LOC106571395 – Cation-independent mannose-6-phosphate receptor-like isoform X1 in Salmo salar

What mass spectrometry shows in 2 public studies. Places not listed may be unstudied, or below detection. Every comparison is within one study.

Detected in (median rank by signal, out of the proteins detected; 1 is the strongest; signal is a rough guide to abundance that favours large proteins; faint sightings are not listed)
blood serum	rank 240 of 440 (1 study)
medulla oblongata	rank 1500 of 9100 (1 study)
telencephalon	rank 1800 of 9700 (1 study)
cerebellum	rank 1800 of 9300 (1 study)
optic tectum	rank 1900 of 9400 (1 study)
pituitary gland	rank 2300 of 9400 (1 study)